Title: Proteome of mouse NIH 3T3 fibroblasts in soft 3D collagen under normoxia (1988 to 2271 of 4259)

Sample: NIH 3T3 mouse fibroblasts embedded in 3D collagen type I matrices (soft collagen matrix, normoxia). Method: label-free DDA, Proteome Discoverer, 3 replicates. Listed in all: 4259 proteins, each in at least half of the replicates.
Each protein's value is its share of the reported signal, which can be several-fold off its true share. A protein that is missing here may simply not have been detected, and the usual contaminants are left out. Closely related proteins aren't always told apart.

rank,gene,protein_name,share (ppm)
1988,Pccb,"Propionyl-CoA carboxylase beta chain, mitochondrial",46
1989,Hspa14,Heat shock 70 kDa protein 14,46
1990,Exoc6b,Exocyst complex component 6B,46
1991,Ctbp2,C-terminal-binding protein 2,46
1992,Celf2,CUGBP Elav-like family member 2,46
1993,Trim25,E3 ubiquitin/ISG15 ligase TRIM25,46
1994,Acox1,Peroxisomal acyl-coenzyme A oxidase 1,46
1995,Guk1,Guanylate kinase,46
1996,Ube2z,Ubiquitin-conjugating enzyme E2 Z,46
1997,Csrp1,Cysteine and glycine-rich protein 1,46
1998,Stam2,Signal transducing adapter molecule 2,46
1999,Ccdc9,Coiled-coil domain-containing protein 9,46
2000,Q91V76,Ester hydrolase C11orf54 homolog,46
2001,Czib,CXXC motif containing zinc binding protein,46
2002,Mpc1,Mitochondrial pyruvate carrier 1,46
2003,Nol6,Nucleolar protein 6,45
2004,Sord,Sorbitol dehydrogenase,45
2005,Nt5c3b,7-methylguanosine phosphate-specific 5'-nucleotidase,45
2006,Rps6ka3,Ribosomal protein S6 kinase alpha-3,45
2007,Parp3,Protein mono-ADP-ribosyltransferase PARP3,45
2008,Vrk1,Serine/threonine-protein kinase VRK1,45
2009,Rbm17,Splicing factor 45,45
2010,Cdkn1b,Cyclin-dependent kinase inhibitor 1B,45
2011,Wdr18,WD repeat-containing protein 18,45
2012,Gmppb,Mannose-1-phosphate guanylyltransferase catalytic subunit beta,45
2013,Ppih,Peptidyl-prolyl cis-trans isomerase H,45
2014,Mfsd10,Major facilitator superfamily domain-containing protein 10,45
2015,Dnajc9,DnaJ homolog subfamily C member 9,45
2016,Gbe1,"1,4-alpha-glucan-branching enzyme",45
2017,Ddah1,"N(G),N(G)-dimethylarginine dimethylaminohydrolase 1",45
2018,mt-Co3,Cytochrome c oxidase subunit 3,45
2019,Psme4,Proteasome activator complex subunit 4,45
2020,Nfix,Nuclear factor 1 X-type,45
2021,Stx12,Syntaxin-12,44
2022,Fto,Alpha-ketoglutarate-dependent dioxygenase FTO,44
2023,Prmt3,Protein arginine N-methyltransferase 3,44
2024,Fkbp7,Peptidyl-prolyl cis-trans isomerase FKBP7,44
2025,Camk1,Calcium/calmodulin-dependent protein kinase type 1,44
2026,Tmco1,Calcium load-activated calcium channel,44
2027,Ndufaf2,NADH dehydrogenase [ubiquinone] 1 alpha subcomplex assembly factor 2,44
2028,Mrpl46,Large ribosomal subunit protein mL46,44
2029,Syne1,Nesprin-1,44
2030,Nfs1,Cysteine desulfurase,44
2031,Anxa8,Annexin A8,44
2032,Camk2g,Calcium/calmodulin-dependent protein kinase type II subunit gamma,44
2033,Cstf2t,Cleavage stimulation factor subunit 2 tau variant,44
2034,Afg3l1,Mitochondrial inner membrane m-AAA protease component AFG3L1,43
2035,Relb,Transcription factor RelB,43
2036,Ppme1,Protein phosphatase methylesterase 1,43
2037,Nceh1,Neutral cholesterol ester hydrolase 1,43
2038,Eif2b4,Translation initiation factor eIF2B subunit delta,43
2039,Map1lc3b,Microtubule-associated protein 1 light chain 3 beta,43
2040,Vps51,Vacuolar protein sorting-associated protein 51 homolog,43
2041,Fkbp11,Peptidyl-prolyl cis-trans isomerase FKBP11,43
2042,Dhx36,ATP-dependent DNA/RNA helicase DHX36,43
2043,Ubxn4,UBX domain-containing protein 4,43
2044,Fnta,Protein farnesyltransferase/geranylgeranyltransferase type-1 subunit alpha,43
2045,Nherf1,Na(+)/H(+) exchange regulatory cofactor NHE-RF1,43
2046,Rhog,Rho-related GTP-binding protein RhoG,43
2047,Polr2e,"DNA-directed RNA polymerases I, II, and III subunit RPABC1",43
2048,Wls,Protein wntless homolog,43
2049,Rbbp6,E3 ubiquitin-protein ligase RBBP6,43
2050,Itgav,Integrin alpha-V,43
2051,Hspa2,Heat shock-related 70 kDa protein 2,43
2052,Ergic2,Endoplasmic reticulum-Golgi intermediate compartment protein 2,43
2053,Fam114a2,Protein FAM114A2,43
2054,Tmem106b,Transmembrane protein 106B,43
2055,Rrp9,U3 small nucleolar RNA-interacting protein 2,43
2056,Gba1,Lysosomal acid glucosylceramidase,43
2057,Mri1,Methylthioribose-1-phosphate isomerase,43
2058,Dhx30,ATP-dependent RNA helicase DHX30,43
2059,Kpna6,Importin subunit alpha-7,42
2060,Cpsf1,Cleavage and polyadenylation specificity factor subunit 1,42
2061,Vps25,Vacuolar protein-sorting-associated protein 25,42
2062,Celf1,CUGBP Elav-like family member 1,42
2063,Cd2ap,CD2-associated protein,42
2064,Arl1,ADP-ribosylation factor-like protein 1,42
2065,Ptges,Prostaglandin E synthase,42
2066,Trmt10c,tRNA methyltransferase 10 homolog C,42
2067,Mmab,Corrinoid adenosyltransferase MMAB,42
2068,Crlf3,Cytokine receptor-like factor 3,42
2069,Pdk1,"[Pyruvate dehydrogenase (acetyl-transferring)] kinase isozyme 1, mitochondrial",42
2070,Ppp1r2,Protein phosphatase inhibitor 2,42
2071,Sf3b6,Splicing factor 3B subunit 6,42
2072,Stag2,Cohesin subunit SA-2,42
2073,B2m,Beta-2-microglobulin,42
2074,Pir,Pirin,42
2075,Trip10,Cdc42-interacting protein 4,42
2076,Dnajc10,DnaJ homolog subfamily C member 10,42
2077,Glrx,Glutaredoxin-1,42
2078,Rbm15,RNA-binding protein 15,42
2079,Pcca,"Propionyl-CoA carboxylase alpha chain, mitochondrial",42
2080,Psmg1,Proteasome assembly chaperone 1,42
2081,Ncam1,Neural cell adhesion molecule 1,41
2082,Tsfm,"Elongation factor Ts, mitochondrial",41
2083,Add1,Alpha-adducin,41
2084,Slc39a7,Zinc transporter SLC39A7,41
2085,Cluh,Clustered mitochondria protein homolog,41
2086,Ccdc124,Coiled-coil domain-containing protein 124,41
2087,Ddx56,Probable ATP-dependent RNA helicase DDX56,41
2088,Nfkb1,Nuclear factor NF-kappa-B p105 subunit,41
2089,Hip1,Huntingtin-interacting protein 1,41
2090,Prrc2a,Protein PRRC2A,41
2091,Mrpl13,Large ribosomal subunit protein uL13m,41
2092,Rfc5,Replication factor C subunit 5,41
2093,Mrps31,Small ribosomal subunit protein mS31,41
2094,Yars2,"Tyrosine--tRNA ligase, mitochondrial",41
2095,Poglut1,Protein O-glucosyltransferase 1,41
2096,Vamp3,Vesicle-associated membrane protein 3,41
2097,Mvd,Diphosphomevalonate decarboxylase,41
2098,Timm10,Mitochondrial import inner membrane translocase subunit Tim10,41
2099,Nufip2,FMR1-interacting protein NUFIP2,41
2100,Acbd6,Acyl-CoA-binding domain-containing protein 6,41
2101,Mapkapk2,MAP kinase-activated protein kinase 2,41
2102,Ube2h,Ubiquitin-conjugating enzyme E2 H,41
2103,Gar1,H/ACA ribonucleoprotein complex subunit 1,41
2104,Tsr1,Pre-rRNA-processing protein TSR1 homolog,41
2105,Ufm1,Ubiquitin-fold modifier 1,40
2106,Banf1,Barrier-to-autointegration factor,40
2107,Osbpl8,Oxysterol-binding protein-related protein 8,40
2108,Ccdc6,Coiled-coil domain-containing protein 6,40
2109,Mrpl1,Large ribosomal subunit protein uL1m,40
2110,Bola1,BolA-like protein 1,40
2111,Vamp8,Vesicle-associated membrane protein 8,40
2112,Mtpn,Myotrophin,40
2113,H2ac21,Histone H2A type 2-B,40
2114,Trappc1,Trafficking protein particle complex subunit 1,40
2115,Gnb4,Guanine nucleotide-binding protein subunit beta-4,40
2116,Lox,Protein-lysine 6-oxidase,40
2117,Eml4,Echinoderm microtubule-associated protein-like 4,40
2118,Mrps25,Small ribosomal subunit protein mS25,40
2119,Itpa,Inosine triphosphate pyrophosphatase,40
2120,Pigs,GPI-anchor transamidase component PIGS,40
2121,Safb2,Scaffold attachment factor B2,40
2122,Magt1,Dolichyl-diphosphooligosaccharide--protein glycosyltransferase subunit MAGT1,40
2123,Bdh2,Dehydrogenase/reductase SDR family member 6,40
2124,Hdac5,Histone deacetylase 5,40
2125,Sumf2,Inactive C-alpha-formylglycine-generating enzyme 2,40
2126,Arih1,E3 ubiquitin-protein ligase ARIH1,40
2127,Plscr3,Phospholipid scramblase 3,40
2128,Pigt,GPI-anchor transamidase component PIGT,40
2129,Osbp,Oxysterol-binding protein 1,40
2130,Ubfd1,Ubiquitin domain-containing protein UBFD1,39
2131,Bckdha,"2-oxoisovalerate dehydrogenase subunit alpha, mitochondrial",39
2132,Vps35l,VPS35 endosomal protein-sorting factor-like,39
2133,Pdlim7,PDZ and LIM domain protein 7,39
2134,Tax1bp3,Tax1-binding protein 3,39
2135,Ppie,Peptidyl-prolyl cis-trans isomerase E,39
2136,Golt1b,Vesicle transport protein GOT1B,39
2137,Slc16a1,Monocarboxylate transporter 1,39
2138,Kpna2,Importin subunit alpha-1,39
2139,Chmp1b1,Charged multivesicular body protein 1B1,39
2140,Anapc5,Anaphase-promoting complex subunit 5,39
2141,Ncdn,Neurochondrin,39
2142,Rnf213,E3 ubiquitin-protein ligase RNF213,39
2143,Smg1,Serine/threonine-protein kinase SMG1,39
2144,Map2k4,Dual specificity mitogen-activated protein kinase kinase 4,39
2145,Csk,Tyrosine-protein kinase CSK,39
2146,Txnrd2,"Thioredoxin reductase 2, mitochondrial",39
2147,Cul4a,Cullin-4A,39
2148,Fdxr,"NADPH:adrenodoxin oxidoreductase, mitochondrial",39
2149,Hnrnph2,Heterogeneous nuclear ribonucleoprotein H2,39
2150,Cpsf3,Cleavage and polyadenylation specificity factor subunit 3,39
2151,Pnkp,Bifunctional polynucleotide phosphatase/kinase,39
2152,Ddx39a,ATP-dependent RNA helicase DDX39A,39
2153,Pola2,DNA polymerase alpha subunit B,39
2154,Wasl,Actin nucleation-promoting factor WASL,38
2155,Dhodh,"Dihydroorotate dehydrogenase (quinone), mitochondrial",38
2156,Nudt3,Diphosphoinositol polyphosphate phosphohydrolase 1,38
2157,Chmp1a,Charged multivesicular body protein 1a,38
2158,Bri3bp,BRI3-binding protein,38
2159,Urod,Uroporphyrinogen decarboxylase,38
2160,Aspscr1,Tether containing UBX domain for GLUT4,38
2161,Mon2,Protein MON2 homolog,38
2162,Tbl1x,F-box-like/WD repeat-containing protein TBL1X,38
2163,Btf3,Transcription factor BTF3,38
2164,Apoo,MICOS complex subunit Mic26,38
2165,Kif3a,Kinesin-like protein KIF3A,38
2166,Cdipt,CDP-diacylglycerol--inositol 3-phosphatidyltransferase,37
2167,Gng12,Guanine nucleotide-binding protein G(I)/G(S)/G(O) subunit gamma-12,37
2168,Dhrs4,Dehydrogenase/reductase SDR family member 4,37
2169,Cd109,CD109 antigen,37
2170,Ciapin1,Anamorsin,37
2171,Fip1l1,Pre-mRNA 3'-end-processing factor FIP1,37
2172,Cd44,CD44 antigen,37
2173,Cd34,Hematopoietic progenitor cell antigen CD34,37
2174,Znf207,BUB3-interacting and GLEBS motif-containing protein ZNF207,37
2175,Rasa4,Ras GTPase-activating protein 4,37
2176,Ndrg3,Protein NDRG3,37
2177,Tmem263,Transmembrane protein 263,37
2178,Hexb,Beta-hexosaminidase subunit beta,37
2179,Scamp1,Secretory carrier-associated membrane protein 1,37
2180,Cd9,CD9 antigen,37
2181,Wbp2,WW domain-binding protein 2,37
2182,Gtf2f1,General transcription factor IIF subunit 1,37
2183,Sh3glb2,Endophilin-B2,37
2184,Spart,Spartin,36
2185,Plcd1,"1-phosphatidylinositol 4,5-bisphosphate phosphodiesterase delta-1",36
2186,Nup37,Nucleoporin Nup37,36
2187,Nt5c2,Cytosolic purine 5'-nucleotidase,36
2188,S100a13,Protein S100-A13,36
2189,Taok3,Serine/threonine-protein kinase TAO3,36
2190,Bphl,Serine hydrolase BPHL,36
2191,Sigmar1,Sigma non-opioid intracellular receptor 1,36
2192,Smarcc1,SWI/SNF complex subunit SMARCC1,36
2193,Dnajb1,DnaJ homolog subfamily B member 1,36
2194,Amdhd2,N-acetylglucosamine-6-phosphate deacetylase,36
2195,Plod2,"Procollagen-lysine,2-oxoglutarate 5-dioxygenase 2",36
2196,Actr10,Actin-related protein 10,36
2197,Luc7l,Putative RNA-binding protein Luc7-like 1,36
2198,Nras,GTPase NRas,36
2199,Mrpl9,Large ribosomal subunit protein bL9m,36
2200,Mapre2,Microtubule-associated protein RP/EB family member 2,36
2201,Ndufc2,NADH dehydrogenase [ubiquinone] 1 subunit C2,36
2202,Tmem126a,Transmembrane protein 126A,36
2203,Homer3,Homer protein homolog 3,36
2204,Zwint,Outer kinetochore KNL1 complex subunit ZWINT,36
2205,Arpp19,cAMP-regulated phosphoprotein 19,36
2206,Myo9b,Unconventional myosin-IXb,36
2207,Rock1,Rho-associated protein kinase 1,35
2208,Eny2,Transcription and mRNA export factor ENY2,35
2209,Exoc4,Exocyst complex component 4,35
2210,Lamc1,Laminin subunit gamma-1,35
2211,Fam136a,Protein FAM136A,35
2212,Pola1,DNA polymerase alpha catalytic subunit,35
2213,Tspan3,Tetraspanin-3,35
2214,Dazap1,DAZ-associated protein 1,35
2215,Rab34,Ras-related protein Rab-34,35
2216,Vps28,Vacuolar protein sorting-associated protein 28 homolog,35
2217,Scarb1,Scavenger receptor class B member 1,35
2218,Dst,Dystonin,35
2219,Ndc1,Nucleoporin NDC1,35
2220,Sun1,SUN domain-containing protein 1,35
2221,Mrps26,Small ribosomal subunit protein mS26,35
2222,Skic3,Superkiller complex protein 3,35
2223,Col5a1,Collagen alpha-1(V) chain,35
2224,Rnf2,E3 ubiquitin-protein ligase RING2,35
2225,Nrbp1,Nuclear receptor-binding protein,35
2226,Mrps23,Small ribosomal subunit protein mS23,35
2227,Chchd6,MICOS complex subunit Mic25,35
2228,Msmo1,Methylsterol monooxygenase 1,35
2229,Fundc2,FUN14 domain-containing protein 2,35
2230,Eif3k,Eukaryotic translation initiation factor 3 subunit K,35
2231,Sf3b4,Splicing factor 3B subunit 4,35
2232,Rfc3,Replication factor C subunit 3,34
2233,Mad2l1,Mitotic spindle assembly checkpoint protein MAD2A,34
2234,Pin4,Peptidyl-prolyl cis-trans isomerase NIMA-interacting 4,34
2235,Scamp3,Secretory carrier-associated membrane protein 3,34
2236,Chmp2a,Charged multivesicular body protein 2a,34
2237,Dnajc7,DnaJ homolog subfamily C member 7,34
2238,Gatad2b,Transcriptional repressor p66-beta,34
2239,Yipf3,Protein YIPF3,34
2240,Ngdn,Neuroguidin,34
2241,Rps6ka4,Ribosomal protein S6 kinase alpha-4,34
2242,Ppp1r8,Nuclear inhibitor of protein phosphatase 1,34
2243,Nfic,Nuclear factor 1 C-type,34
2244,Elp2,Elongator complex protein 2,34
2245,Dcaf13,DDB1- and CUL4-associated factor 13,34
2246,Hddc2,5'-deoxynucleotidase HDDC2,34
2247,Gcat,"2-amino-3-ketobutyrate coenzyme A ligase, mitochondrial",34
2248,Ccdc25,Coiled-coil domain-containing protein 25,34
2249,Nit2,Omega-amidase NIT2,34
2250,Nudcd3,NudC domain-containing protein 3,34
2251,Mfap1b,Microfibrillar-associated protein 1B,34
2252,Babam1,BRISC and BRCA1-A complex member 1,34
2253,Golga2,Golgin subfamily A member 2,34
2254,Coasy,Bifunctional coenzyme A synthase,34
2255,Cwc15,Spliceosome-associated protein CWC15 homolog,34
2256,Nop16,Nucleolar protein 16,34
2257,Nqo2,Ribosyldihydronicotinamide dehydrogenase [quinone],34
2258,Spag7,Sperm-associated antigen 7,34
2259,Ghitm,Growth hormone-inducible transmembrane protein,34
2260,Lemd2,LEM domain-containing protein 2,34
2261,Bcap29,B-cell receptor-associated protein 29,34
2262,Nup50,Nuclear pore complex protein Nup50,33
2263,Cyp20a1,Cytochrome P450 20A1,33
2264,Gtf2f2,General transcription factor IIF subunit 2,33
2265,Tapbp,Tapasin,33
2266,Stag1,Cohesin subunit SA-1,33
2267,Stat1,Signal transducer and activator of transcription 1,33
2268,Soat1,Sterol O-acyltransferase 1,33
2269,Elp4,Elongator complex protein 4,33
2270,Arl2,ADP-ribosylation factor-like protein 2,33
2271,Hmgn5,High mobility group nucleosome-binding domain-containing protein 5,33